Rattus norvegicus Charged multivesicular body protein 7 (Chmp7)

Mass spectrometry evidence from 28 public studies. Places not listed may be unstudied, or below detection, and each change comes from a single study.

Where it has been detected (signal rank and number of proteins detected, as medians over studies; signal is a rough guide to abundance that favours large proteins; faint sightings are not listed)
* primitive heart tube — rank 2600 of 7100 (1 study)
* heart primordium — rank 2900 of 7200 (1 study)
* cortical neurons — rank 2300 of 4700 (1 study)
* cerebellar white matter — rank 2400 of 4900 (1 study)
* hippocampus — rank 2600 of 5200 (6 studies, 1800 to 3500)
* cerebellum molecular layer — rank 2600 of 5100 (1 study)
* neurointermediate lobe of pituitary — rank 3200 of 7400 (2 studies, 3000 to 3400)
* spinal cord — rank 3200 of 6700 (2 studies, 2700 to 3700)
* nucleus accumbens — rank 3200 of 5900 (2 studies, 2700 to 3700)
* brain — rank 2600 of 3900 (3 studies, 2000 to 2800)
* medial amygdala — rank 2800 of 4500 (1 study)
* cardiomyocytes — rank 3200 of 5500 (1 study)
* submandibular gland — rank 3000 of 4700 (1 study)
* cultured neuronal cells — rank 3600 of 6300 (1 study)
* frontal cortex — rank 3300 of 4800 (1 study)
* right ventricle — rank 3700 of 5300 (1 study)
* heart — rank 3800 of 5500 (2 studies, 3200 to 4400)
* right atrium — rank 4000 of 5700 (1 study)
* kidney — rank 4600 of 7600 (2 studies, 4100 to 5000)
* left atrium — rank 3900 of 5600 (1 study)
* INS-1E cells — rank 6000 of 10000 (1 study)

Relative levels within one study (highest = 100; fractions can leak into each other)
* fractions of INS-1E cells: cytoplasm 100, whole 36, nucleus 10, membranes 2

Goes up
* membrane-enriched fraction of rat L6 myoblast cell line differentiated into myotubes | 7-day myotubes vs undifferentiated myoblasts | 1.4× (n=3)

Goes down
* rat RCS chondrosarcoma cells | Torin1 vs untreated, wild type | 1.8× (n=4)

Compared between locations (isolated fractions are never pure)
* Rattus norvegicus INS-1E cells | cytoplasm vs total lysate | 1.9× higher (n=3)